== Klaroid protein (koi), Drosophila melanogaster [A0A0B4KEE4] ==

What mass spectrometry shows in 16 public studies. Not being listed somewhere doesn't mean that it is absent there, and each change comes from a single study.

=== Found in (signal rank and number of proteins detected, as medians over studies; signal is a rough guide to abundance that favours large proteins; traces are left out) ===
* prepupa	#1700 of 6900 (1 study)
* head	#1700 of 5300 (3 studies, 1400 to 1900)
* flight muscle	#1100 of 2200 (1 study)
* S2R+ cells	#1600 of 4200 (1 study)
* S2 cells (Drosophila melanogaster with Cricket paralysis virus)	#940 of 1400 (1 study)
* female reproductive tract	#1100 of 1700 (1 study)
* testis	#2000 of 5700 (1 study)
* whole body	#1800 of 4300 (2 studies, 690 to 3000)
* larva	#2400 of 5100 (2 studies, 1800 to 3000)

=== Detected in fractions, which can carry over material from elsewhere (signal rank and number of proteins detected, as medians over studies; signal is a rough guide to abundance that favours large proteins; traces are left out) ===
* Kc167 cells, nucleus	#210 of 3600 (1 study)
* embryo, nuclear matrix	#150 of 1300 (1 study)
* L2-4 cells, final pellet	#380 of 3300 (1 study)

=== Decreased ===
* 0 h RPF vs -4 h RPF, in midguts of w1118 Drosophila melanogaster animals: quantified only in -4 h RPF (n=4)

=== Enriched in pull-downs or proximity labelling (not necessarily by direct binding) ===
* cytosolic V5-TurboID vs lacZ without TurboID, in NeutrAvidin pull-downs of biotinylated proteins from fat body of Drosophila melanogaster larvae 6 h after wing imaginal disc ablation: quantified only in cytosolic V5-TurboID (n=3)
* cytosolic V5-TurboID vs lacZ without TurboID, in NeutrAvidin pull-downs of biotinylated proteins from fat body of Drosophila melanogaster larvae 0 h after wing imaginal disc ablation: quantified only in cytosolic V5-TurboID (n=3)
* cytosolic V5-TurboID vs lacZ without TurboID, in NeutrAvidin pull-downs of biotinylated proteins from fat body of non-ablated Drosophila melanogaster larvae, sampled at the 0 h time point: quantified only in cytosolic V5-TurboID (n=3)
* Golgi Mgat2-TurboID vs lacZ without TurboID, in NeutrAvidin pull-downs of biotinylated proteins from fat body of non-ablated Drosophila melanogaster larvae, sampled at the 6 h time point: quantified only in Golgi Mgat2-TurboID (n=3)